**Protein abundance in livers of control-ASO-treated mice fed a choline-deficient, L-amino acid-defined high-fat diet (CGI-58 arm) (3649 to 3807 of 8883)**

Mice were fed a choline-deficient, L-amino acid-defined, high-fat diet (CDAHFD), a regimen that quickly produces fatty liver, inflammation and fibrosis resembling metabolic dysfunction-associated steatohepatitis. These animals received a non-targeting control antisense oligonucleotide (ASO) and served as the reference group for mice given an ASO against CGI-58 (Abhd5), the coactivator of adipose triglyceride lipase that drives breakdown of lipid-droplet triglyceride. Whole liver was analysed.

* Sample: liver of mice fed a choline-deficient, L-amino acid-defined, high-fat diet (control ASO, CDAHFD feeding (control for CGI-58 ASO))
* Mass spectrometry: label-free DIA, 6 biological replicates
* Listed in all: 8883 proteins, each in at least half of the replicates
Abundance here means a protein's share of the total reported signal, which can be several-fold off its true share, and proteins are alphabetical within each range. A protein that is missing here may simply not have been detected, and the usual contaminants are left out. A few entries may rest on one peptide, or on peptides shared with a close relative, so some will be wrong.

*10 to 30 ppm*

| Symbol | Description |
| --- | --- |
| Abca1 | Phospholipid-transporting ATPase ABCA1 |
| Ablim1 | Actin-binding LIM protein 1 |
| Adnp | Activity-dependent neuroprotector homeobox protein |
| Adprh | ADP-ribosylhydrolase ARH1 |
| Ap3s2 | AP-3 complex subunit sigma-2 |
| Armt1 | Damage-control phosphatase ARMT1 |
| Ate1 | Arginyl-tRNA--protein transferase 1 |
| Atp6v1f | V-type proton ATPase subunit F |
| Atpaf1 | ATP synthase mitochondrial F1 complex assembly factor 1 |
| B4galnt1 | Beta-1,4 N-acetylgalactosaminyltransferase 1 |
| Bnip3l | BCL2/adenovirus E1B 19 kDa protein-interacting protein 3-like |
| Brap | BRCA1-associated protein |
| Brd7 | Bromodomain-containing protein 7 |
| Bud31 | Protein BUD31 homolog |
| Camk2g | Calcium/calmodulin-dependent protein kinase type II subunit gamma |
| Ccdc127 | Coiled-coil domain-containing protein 127 |
| Cd74 | H-2 class II histocompatibility antigen gamma chain |
| Cdc42ep4 | Cdc42 effector protein 4 |
| Cdk4 | Cyclin-dependent kinase 4 |
| Chac2 | Putative glutathione-specific gamma-glutamylcyclotransferase 2 |
| Chd6/Chd7/Chd2/… | Chromodomain-helicase-DNA-binding protein 6 |
| Chuk | Inhibitor of nuclear factor kappa-B kinase subunit alpha |
| Cnp | 2',3'-cyclic-nucleotide 3'-phosphodiesterase |
| Cog4 | Conserved oligomeric Golgi complex subunit 4 |
| Cog5 | Conserved oligomeric Golgi complex subunit 5 |
| Cox16 | Cytochrome c oxidase assembly protein COX16 homolog, mitochondrial |
| Cpsf2 | Cleavage and polyadenylation specificity factor subunit 2 |
| Csf1r | Macrophage colony-stimulating factor 1 receptor |
| Cstf3 | Cleavage stimulation factor subunit 3 |
| Ctr9 | RNA polymerase-associated protein CTR9 homolog |
| Cwf19l1 | CWF19-like protein 1 |
| Cyb5d2 | Neuferricin |
| Dhx36 | ATP-dependent DNA/RNA helicase DHX36 |
| Dnajc10 | DnaJ homolog subfamily C member 10 |
| Dnajc19 | Mitochondrial import inner membrane translocase subunit TIM14 |
| Dnph1 | 5-hydroxymethyl-dUMP N-hydrolase |
| Ear1/Ear3 | Eosinophil cationic protein 1 |
| Ear6 | Ear6 protein |
| Efnb1 | Ephrin-B1 |
| Efr3a | Protein EFR3 homolog A |
| Eif2ak2 | Interferon-induced, double-stranded RNA-activated protein kinase |
| Elmo3 | Engulfment and cell motility protein 3 |
| Erh | Enhancer of rudimentary homolog |
| Exosc4 | Exosome complex component RRP41 |
| Exosc9 | Exosome complex component RRP45 |
| F13b | Coagulation factor XIII B chain |
| Fbxo4 | F-box only protein 4 |
| Fcho2 | F-BAR domain only protein 2 |
| Fip1l1 | Pre-mRNA 3'-end-processing factor FIP1 |
| Folr2 | Folate receptor beta |
| Frg1 | Protein FRG1 |
| Fundc2 | FUN14 domain-containing protein 2 |
| Gcc1 | GRIP and coiled-coil domain-containing protein 1 |
| Ggt5 | Glutathione hydrolase 5 proenzyme |
| Gigyf2 | GRB10-interacting GYF protein 2 |
| Glmp | Glycosylated lysosomal membrane protein |
| Golga3 | Golgin subfamily A member 3 |
| Gpaa1 | GPI-anchor transamidase component GPAA1 |
| Gpc4 | Glypican-4 |
| Gpx7 | Glutathione peroxidase 7 |
| Gtf2i | General transcription factor II-I |
| Habp2 | Factor VII-activating protease |
| Habp4 | Intracellular hyaluronan-binding protein 4 |
| Hspa14 | Heat shock 70 kDa protein 14 |
| Hspa1l | Heat shock 70 kDa protein 1-like |
| Ifi211 | Interferon-activable protein 211 |
| Inf2 | Inverted formin-2 |
| Itgb5 | Integrin beta-5 |
| Lemd3 | Inner nuclear membrane protein Man1 |
| Lhpp | Phospholysine phosphohistidine inorganic pyrophosphate phosphatase |
| Lsg1 | Large subunit GTPase 1 homolog |
| Lyar | Cell growth-regulating nucleolar protein |
| Lztfl1 | Leucine zipper transcription factor-like protein 1 |
| Macroh2a2 | Core histone macro-H2A.2 |
| Mettl27 | Methyltransferase like 27 |
| Mlst8 | Target of rapamycin complex subunit LST8 |
| Mrpl57 | Large ribosomal subunit protein mL63 |
| Mrps2 | Small ribosomal subunit protein uS2m |
| Mtif3 | Translation initiation factor IF-3, mitochondrial |
| Naa30 | N-alpha-acetyltransferase 30 |
| Nadk | NAD kinase |
| Ncbp2 | Nuclear cap-binding protein subunit 2 |
| Nelfb | Negative elongation factor B |
| Niban1 | Protein Niban 1 |
| Nisch | Nischarin |
| Nudt3 | Diphosphoinositol polyphosphate phosphohydrolase 1 |
| Nup35 | Nucleoporin NUP35 |
| Nutf2 | Nuclear transport factor 2 |
| Oard1 | ADP-ribose glycohydrolase OARD1 |
| Optn | Optineurin |
| Pdlim7 | PDZ and LIM domain protein 7 |
| Pdp2 | [Pyruvate dehydrogenase [acetyl-transferring]]-phosphatase 2, mitochondrial |
| Phka2 | Phosphorylase b kinase regulatory subunit alpha, liver isoform |
| Phldb2 | Pleckstrin homology-like domain family B member 2 |
| Plpp1 | Phospholipid phosphatase 1 |
| Pnkd | Probable thioesterase PNKD |
| Polr2h | DNA-directed RNA polymerases I, II, and III subunit RPABC3 |
| Prpf3 | U4/U6 small nuclear ribonucleoprotein Prp3 |
| Psat1 | Phosphoserine aminotransferase |
| Psme3ip1 | PSME3-interacting protein |
| Ptgfrn | Prostaglandin F2 receptor negative regulator |
| Ptgis | Prostacyclin synthase |
| Pwp2 | Periodic tryptophan protein 2 homolog |
| Rab4b | Ras-related protein Rab-4B |
| Rasip1 | Ras-interacting protein 1 |
| Raver1 | Ribonucleoprotein PTB-binding 1 |
| Relch | RAB11-binding protein RELCH |
| Reps1 | RalBP1-associated Eps domain-containing protein 1 |
| Retn | Resistin |
| Rfk | Riboflavin kinase |
| Rhog | Rho-related GTP-binding protein RhoG |
| Rnf123 | E3 ubiquitin-protein ligase RNF123 |
| Rnf126 | E3 ubiquitin-protein ligase RNF126 |
| Rpa3 | Replication protein A 14 kDa subunit |
| Rwdd4 | RWD domain-containing protein 4 |
| S100a16 | Protein S100-A16 |
| Sars2 | Serine--tRNA ligase, mitochondrial |
| Sbf1 | Myotubularin-related protein 5 |
| Scamp4 | Secretory carrier-associated membrane protein 4 |
| Selenos | Selenoprotein S |
| Slc39a7 | Zinc transporter SLC39A7 |
| Smim26 | Gene model 561, (NCBI) |
| Snca | Alpha-synuclein |
| Spart | Spartin |
| Sra1 | Steroid receptor RNA activator 1 |
| Srrm2 | Serine/arginine repetitive matrix protein 2 |
| Stag2/Stag1 | Cohesin subunit SA-2 |
| Sult1c2 | Sulfotransferase 1C2 |
| Tcea3 | Transcription elongation factor A protein 3 |
| Tfb1m | Dimethyladenosine transferase 1, mitochondrial |
| Tjp3 | Tight junction protein ZO-3 |
| Tmed1 | Transmembrane emp24 domain-containing protein 1 |
| Tmem167a | Protein kish-A |
| Tmem230 | Transmembrane protein 230 |
| Tmem259 | Membralin |
| Tmem53 | Transmembrane protein 53 |
| Tmlhe | Trimethyllysine dioxygenase, mitochondrial |
| Tns3 | Tensin-3 |
| Trappc11 | Trafficking protein particle complex subunit 11 |
| Trappc2l | Trafficking protein particle complex subunit 2-like protein |
| Trappc8 | Trafficking protein particle complex 8 |
| Trip12 | E3 ubiquitin-protein ligase TRIP12 |
| Tsr2 | Pre-rRNA-processing protein TSR2 homolog |
| Ttc27 | Tetratricopeptide repeat protein 27 |
| Ttyh2 | Protein tweety homolog 2 |
| Tymp | Thymidine phosphorylase |
| Ube2a | Ubiquitin-conjugating enzyme E2 A |
| Ube2h | Ubiquitin-conjugating enzyme E2 H |
| Ube2o | (E3-independent) E2 ubiquitin-conjugating enzyme UBE2O |
| Ube4b | Ubiquitin conjugation factor E4 B |
| Ubqln2 | Ubiquilin-2 |
| Vars2 | Valine--tRNA ligase, mitochondrial |
| Washc3 | WASH complex subunit 3 |
| Wdr45 | WD repeat domain phosphoinositide-interacting protein 4 |
| Wdr55 | WD repeat-containing protein 55 |
| Wdtc1 | WD and tetratricopeptide repeats protein 1 |
| Zcchc8 | Zinc finger CCHC domain-containing protein 8 |
| Zfand1 | AN1-type zinc finger protein 1 |
| Znf598 | E3 ubiquitin-protein ligase ZNF598 |